**cdc-37, Probable Hsp90 co-chaperone cdc37, Caenorhabditis elegans**

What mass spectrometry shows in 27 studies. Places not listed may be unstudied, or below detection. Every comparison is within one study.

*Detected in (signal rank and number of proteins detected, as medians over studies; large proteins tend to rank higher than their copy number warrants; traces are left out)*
* embryo [rank 410 of 1900 (1 study)]
* whole organism [rank 780 of 4500 (5 studies, 530 to 1100)]
* young adult [rank 830 of 5200 (2 studies, 830 to 840)]
* whole animal [rank 1000 of 4300 (3 studies, 700 to 1000)]
* whole body [rank 1300 of 5100 (9 studies, middle half 600 to 2200)]
* L4 larva [rank 1400 of 6000 (1 study)]
* larva [rank 1200 of 3300 (1 study)]
* dauer larva [rank 1200 of 3100 (1 study)]
* gravid adult [rank 1400 of 3400 (1 study)]
* gonad [rank 1300 of 2500 (1 study)]
* whole worm [rank 960 of 1400 (1 study)]
* adult worm [rank 1200 of 2100 (1 study)]
* intestine [rank 1500 of 2200 (1 study)]

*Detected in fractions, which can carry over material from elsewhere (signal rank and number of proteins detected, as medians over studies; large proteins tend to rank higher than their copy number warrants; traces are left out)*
* whole-animal lysate, soluble fraction [rank 560 of 4000 (1 study)]

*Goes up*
* adult day 10 vs adult day 1 — single whole adult Caenorhabditis elegans worms — 1.5× (n=10)
* adult day 10 vs adult day 5 — single whole adult Caenorhabditis elegans worms — 1.5× (n=10)
* added Sip1 vs no added chaperone — soluble fraction of lysate from non-synchronized hsp-17 deletion Caenorhabditis elegans heated at 37 °C — 1.5× (n=4)

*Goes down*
* added Sip1 vs no added chaperone — insoluble fraction of lysate from non-synchronized hsp-17 deletion Caenorhabditis elegans heated at 37 °C — 4.2× (n=4)

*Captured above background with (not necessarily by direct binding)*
* UFD-3 TurboID pull-down vs no TurboID control — streptavidin pull-downs from Caenorhabditis elegans worms — 6× (n=3)
* TurboID::PRG-1 pull-down vs TurboID::PIE-1 3'UTR control — TurboID proximity-labelling pull-downs from adult Caenorhabditis elegans — 3.1× (n=3)
* TurboID::NPP-14 pull-down vs TurboID::PIE-1 3'UTR control — TurboID proximity-labelling pull-downs from adult Caenorhabditis elegans — 6.5× (n=3)

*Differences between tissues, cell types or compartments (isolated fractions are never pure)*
* gonad vs intestine, tissue pooled from five worms — Caenorhabditis elegans — 2.2× higher (n=4)